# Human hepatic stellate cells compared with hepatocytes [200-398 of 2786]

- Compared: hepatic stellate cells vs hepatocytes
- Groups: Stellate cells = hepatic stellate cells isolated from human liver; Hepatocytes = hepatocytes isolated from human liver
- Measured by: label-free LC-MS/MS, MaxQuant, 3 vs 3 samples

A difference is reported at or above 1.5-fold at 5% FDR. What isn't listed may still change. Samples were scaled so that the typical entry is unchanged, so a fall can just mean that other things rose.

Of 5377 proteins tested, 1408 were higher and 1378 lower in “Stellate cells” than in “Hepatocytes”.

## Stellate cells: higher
gene	name	fold change	replicates agreeing	q
FSCN1	Fascin	45x	3/3	0.001
H3C1	Histone H3.1	44x	2/2	0.009
DPYSL2	Dihydropyrimidinase-related protein 2	44x	3/3	4e-05
PLBD2	Putative phospholipase B-like 2	43x	3/3	5e-05
SH3GL1	Endophilin-A2	41x	3/3	0.0003
RUFY1	RUN and FYVE domain-containing protein 1	40x	3/3	0.0004
SERPINH1	Serpin H1	38x	3/3	5e-06
ABCC4	ATP-binding cassette sub-family C member 4	38x	3/3	0.0001
KRT19	Keratin, type I cytoskeletal 19	38x	3/3	0.0003
WARS1	Tryptophan--tRNA ligase, cytoplasmic	37x	3/3	0.003
TCIRG1	V-type proton ATPase 116 kDa subunit a 3	36x	3/3	6e-06
SLC12A4	Solute carrier family 12 member 4	35x	3/3	0.0008
ITM2B	Integral membrane protein 2B	34x	3/3	0.0002
LGALS1	Galectin-1	34x	3/3	8e-06
CD59	CD59 glycoprotein	34x	3/3	0.001
SOAT1	Sterol O-acyltransferase 1	34x	3/3	0.0003
GLS	Glutaminase kidney isoform, mitochondrial	33x	3/3	3e-06
LIMS1	LIM and senescent cell antigen-like-containing domain protein 1	32x	3/3	0.0003
APP	Amyloid-beta precursor protein	32x	3/3	0.0003
SEPTIN8	Septin-8	31x	3/3	0.0003
VPS11	Vacuolar protein sorting-associated protein 11 homolog	30x	3/3	0.0009
NF1	Neurofibromin	29x	3/3	0.0002
P3H1	Prolyl 3-hydroxylase 1	29x	3/3	9e-06
MAP4K4	Mitogen-activated protein kinase kinase kinase kinase 4	29x	3/3	6e-05
MYADM	Myeloid-associated differentiation marker	29x	3/3	2e-05
P4HA1	Prolyl 4-hydroxylase subunit alpha-1	28x	3/3	0.002
MFSD10	Major facilitator superfamily domain-containing protein 10	27x	3/3	4e-05
TXNRD1	Thioredoxin reductase 1, cytoplasmic	26x	3/3	8e-06
SLC38A7	Sodium-coupled neutral amino acid transporter 7	26x	3/3	0.0001
PARP4	Protein mono-ADP-ribosyltransferase PARP4	26x	3/3	0.0001
PLOD1	Procollagen-lysine,2-oxoglutarate 5-dioxygenase 1	25x	3/3	9e-06
LAMTOR1	Ragulator complex protein LAMTOR1	25x	3/3	0.001
ATP6V1H	V-type proton ATPase subunit H	25x	3/3	6e-05
LRRC8A	Volume-regulated anion channel subunit LRRC8A	24x	3/3	0.003
MCOLN1	Mucolipin-1	24x	3/3	0.001
DNMBP	Dynamin-binding protein	24x	3/3	0.001
PRNP	Major prion protein	23x	3/3	0.0005
COTL1	Coactosin-like protein	23x	3/3	0.001
ZYX	Zyxin	23x	3/3	8e-05
PFDN2	Prefoldin subunit 2	23x	3/3	0.0009
VIM	Vimentin	23x	3/3	7e-06
CSRP2	Cysteine and glycine-rich protein 2	23x	3/3	0.003
RSU1	Ras suppressor protein 1	22x	3/3	0.0006
MVP	Major vault protein	22x	3/3	4e-05
FERMT3	Fermitin family homolog 3	22x	3/3	0.002
NAP1L1	Nucleosome assembly protein 1-like 1	21x	3/3	5e-05
BAG3	BAG family molecular chaperone regulator 3	20x	3/3	0.0001
ATP6AP2	Renin receptor	20x	3/3	0.0002
TMX3	Protein disulfide-isomerase TMX3	20x	3/3	0.0001
NOTCH2	Neurogenic locus notch homolog protein 2	20x	3/3	0.0008

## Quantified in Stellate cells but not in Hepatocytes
gene	name	replicates detected
MFGE8	Lactadherin	3/3
PDLIM3	PDZ and LIM domain protein 3	3/3
LOX	Protein-lysine 6-oxidase	3/3
NIBAN1	Protein Niban 1	3/3
FSTL1	Follistatin-related protein 1	3/3
COL5A2	Collagen alpha-2(V) chain	3/3
THBS2	Thrombospondin-2	3/3
TSPAN3	Tetraspanin-3	3/3
CACNA2D1	Voltage-dependent calcium channel subunit alpha-2/delta-1	3/3
PTX3	Pentraxin-related protein PTX3	3/3
PDGFRB	Platelet-derived growth factor receptor beta	3/3
TRPV2	Transient receptor potential cation channel subfamily V member 2	3/3
PDLIM4	PDZ and LIM domain protein 4	3/3
MAP1LC3B/MAP1LC3B2	Microtubule-associated protein 1 light chain 3 beta	3/3
CEP170	Centrosomal protein of 170 kDa	3/3
S100A16	Protein S100-A16	3/3
MXRA8	Matrix remodeling-associated protein 8	3/3
TGFB1I1	Transforming growth factor beta-1-induced transcript 1 protein	3/3
LOXL2	Lysyl oxidase homolog 2	3/3
CCDC80	Coiled-coil domain-containing protein 80	3/3
SLC44A2	Choline transporter-like protein 2	3/3
PPP1R18	Phostensin	3/3
GSDME	Gasdermin-E	3/3
C1orf198	Uncharacterized protein C1orf198	3/3
FILIP1L	Filamin A-interacting protein 1-like	3/3
MGARP	Protein MGARP	3/3
MAP7D1	MAP7 domain-containing protein 1	3/3
DDR2	Discoidin domain-containing receptor 2	3/3
CCN2	CCN family member 2	3/3
MTHFD2	Bifunctional methylenetetrahydrofolate dehydrogenase/cyclohydrolase, mitochondrial	3/3
ANTXR1	Anthrax toxin receptor 1	3/3
QSOX1	Sulfhydryl oxidase 1	3/3
TAX1BP3	Tax1-binding protein 3	3/3
SERPINB2	Plasminogen activator inhibitor 2	3/3
NCDN	Neurochondrin	3/3
PEA15	Astrocytic phosphoprotein PEA-15	3/3
TOR4A	Torsin-4A	3/3
CCN1	CCN family member 1	3/3
SH3PXD2B	SH3 and PX domain-containing protein 2B	3/3
ARMC9	LisH domain-containing protein ARMC9	3/3
NT5DC2	5'-nucleotidase domain-containing protein 2	3/3
PACS1	Phosphofurin acidic cluster sorting protein 1	3/3
OXCT1	Succinyl-CoA:3-ketoacid coenzyme A transferase 1, mitochondrial	3/3
LMCD1	LIM and cysteine-rich domains protein 1	3/3
P3H4	Endoplasmic reticulum protein SC65	3/3
HSPB8	Heat shock protein beta-8	3/3
CDH13	Cadherin-13	3/3
ITPRIP	Inositol 1,4,5-trisphosphate receptor-interacting protein	3/3
SCRN1	Secernin-1	3/3
MYO9B	Unconventional myosin-IXb	3/3

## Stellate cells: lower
gene name	protein name	fold change	replicates agreeing	q
RBP4	Retinol-binding protein 4	260x	3/3	2e-06
SFXN5	Sideroflexin-5	260x	2/2	4e-05
ENO3	Beta-enolase	250x	2/2	2e-05
ACSS3	Acyl-CoA synthetase short-chain family member 3, mitochondrial	250x	3/3	0.0004
HSD17B8	(3R)-3-hydroxyacyl-CoA dehydrogenase	230x	3/3	1e-06
THNSL1	Threonine synthase-like 1	210x	2/2	1e-05
CPS1	Carbamoyl-phosphate synthase [ammonia], mitochondrial	210x	3/3	2e-06
E9PAM4	Phosphatidylinositol 4-kinase type 2	210x	2/2	2e-05
UGT1A4	UDP-glucuronosyltransferase 1A4	190x	3/3	9e-07
SLC25A15	Mitochondrial ornithine transporter 1	180x	3/3	2e-06
UGT1A6	UDP-glucuronosyltransferase 1A6	170x	3/3	3e-06
NAPRT	Nicotinate phosphoribosyltransferase	170x	3/3	3e-06
VIL1	Villin-1	170x	3/3	4e-05
AKR7A3	Aldo-keto reductase family 7 member A3	160x	3/3	0.0001
KATNA1	Katanin p60 ATPase-containing subunit A1	160x	3/3	8e-05
ACADS	Short-chain specific acyl-CoA dehydrogenase, mitochondrial	160x	3/3	8e-05
GATM	Glycine amidinotransferase, mitochondrial	150x	3/3	9e-07
ABAT	4-aminobutyrate aminotransferase, mitochondrial	150x	3/3	4e-07
SERPINA1	Alpha-1-antitrypsin	150x	3/3	8e-06
SLC35D1	Nucleotide sugar transporter SLC35D1	140x	3/3	3e-05
EHHADH	Peroxisomal bifunctional enzyme	140x	3/3	5e-07
ALDH5A1	Succinate-semialdehyde dehydrogenase, mitochondrial	140x	3/3	1e-06
TKFC	Triokinase/FMN cyclase	140x	3/3	7e-05
ALDH6A1	Methylmalonate-semialdehyde/malonate-semialdehyde dehydrogenase [acylating], mitochondrial	140x	3/3	5e-07
SELENBP1	Methanethiol oxidase	140x	3/3	2e-05
TMT1A	Thiol S-methyltransferase TMT1A	140x	3/3	8e-06
C4A	Complement C4-A	130x	3/3	1e-06
ACSL1	Long-chain-fatty-acid--CoA ligase 1	130x	3/3	5e-07
SLC37A4	Glucose-6-phosphate exchanger SLC37A4	130x	3/3	2e-06
C5	Complement C5	130x	3/3	3e-05
PCBD1	Pterin-4-alpha-carbinolamine dehydratase	130x	2/2	3e-05
ST6GAL1	Beta-galactoside alpha-2,6-sialyltransferase 1	130x	2/2	5e-05
CTH	Cystathionine gamma-lyase	120x	2/2	0.0006
DCXR	L-xylulose reductase	120x	3/3	8e-06
PHKA2	Phosphorylase b kinase regulatory subunit alpha, liver isoform	110x	2/2	1e-05
AGL	Glycogen debranching enzyme	110x	3/3	1e-06
SYNE2	Nesprin-2	110x	2/2	0.0002
SEC14L2	SEC14-like protein 2	110x	2/2	0.0004
ACY1	Aminoacylase-1	110x	3/3	5e-06
VTN	Vitronectin	110x	3/3	0.002
PXMP2	Peroxisomal membrane protein 2	100x	3/3	2e-05
FGA	Fibrinogen alpha chain	100x	2/2	1e-05
ACADSB	Short/branched chain specific acyl-CoA dehydrogenase, mitochondrial	100x	3/3	2e-06
REEP6	Receptor expression-enhancing protein 6	97x	2/2	7e-06
CYP27A1	Sterol 26-hydroxylase, mitochondrial	91x	3/3	0.0004
PHYHD1	Phytanoyl-CoA dioxygenase domain-containing protein 1	90x	2/2	0.0001
TMT1B	Thiol S-methyltransferase TMT1B	90x	3/3	3e-05
AASS	Alpha-aminoadipic semialdehyde synthase, mitochondrial	86x	3/3	5e-06
CES2	Cocaine esterase	84x	3/3	7e-06

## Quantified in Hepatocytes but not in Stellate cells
gene	protein	replicates detected
NAT8	N-acetyltransferase 8	3/3
MBL2	Mannose-binding protein C	3/3
A1CF	APOBEC1 complementation factor	3/3
ACACB	Acetyl-CoA carboxylase 2	3/3
FGL1	Fibrinogen-like protein 1	3/3
ITIH4	Inter-alpha-trypsin inhibitor heavy chain H4	3/3
SLC22A1	Solute carrier family 22 member 1	3/3
SLC25A18	Mitochondrial glutamate carrier 2	3/3
SLCO1B3	Solute carrier organic anion transporter family member 1B3	3/3
HOGA1	4-hydroxy-2-oxoglutarate aldolase, mitochondrial	3/3
XDH	Xanthine dehydrogenase/oxidase	3/3
PLG	Plasminogen	3/3
A1BG	Alpha-1B-glycoprotein	3/3
UGT1A3	UDP-glucuronosyltransferase 1A3	3/3
AMDHD1	Probable imidazolonepropionase	3/3
PDZK1	Na(+)/H(+) exchange regulatory cofactor NHE-RF3	3/3
AMT	Aminomethyltransferase, mitochondrial	3/3
PIK3AP1	Phosphoinositide 3-kinase adapter protein 1	3/3
FBP2	Fructose-1,6-bisphosphatase isozyme 2	3/3
TFR2	Transferrin receptor protein 2	3/3
BCO2	Carotenoid-cleaving dioxygenase, mitochondrial	3/3
OGDHL	2-oxoglutarate dehydrogenase-like, mitochondrial	3/3
TTC36	Tetratricopeptide repeat protein 36	3/3
CGNL1	Cingulin-like protein 1	3/3
F12	Coagulation factor XII	3/3
FMO4	Dimethylaniline monooxygenase [N-oxide-forming] 4	3/3
TM7SF2	Delta(14)-sterol reductase TM7SF2	3/3
GLYATL1	Glycine N-acyltransferase-like protein 1	3/3
GC	Vitamin D-binding protein	3/3
GYG2	Glycogenin-2	3/3
APOH	Beta-2-glycoprotein 1	3/3
G6PC1	Glucose-6-phosphatase catalytic subunit 1	3/3
ORM2	Alpha-1-acid glycoprotein 2	3/3
ACADL	Long-chain specific acyl-CoA dehydrogenase, mitochondrial	3/3
NAGS	N-acetylglutamate synthase, mitochondrial	3/3
SLC38A3	Sodium-coupled neutral amino acid transporter 3	3/3
GLTPD2	Glycolipid transfer protein domain-containing protein 2	3/3
UGT2A3	UDP-glucuronosyltransferase 2A3	3/3
LSR	Lipolysis-stimulated lipoprotein receptor	3/3
CYP2C19	Cytochrome P450 2C19	3/3
GJB1	Gap junction beta-1 protein	3/3
F9	Coagulation factor IX	3/3
HPGD	15-hydroxyprostaglandin dehydrogenase [NAD(+)]	3/3
KNG1	Kininogen-1	3/3
MTARC1	Mitochondrial amidoxime-reducing component 1	3/3
RGN	Regucalcin	3/3
CYP4V2	Cytochrome P450 4V2	3/3
CYP4F12	Cytochrome P450 4F12	3/3
SLC22A9	Organic anion transporter 7	3/3
TTR	Transthyretin	3/3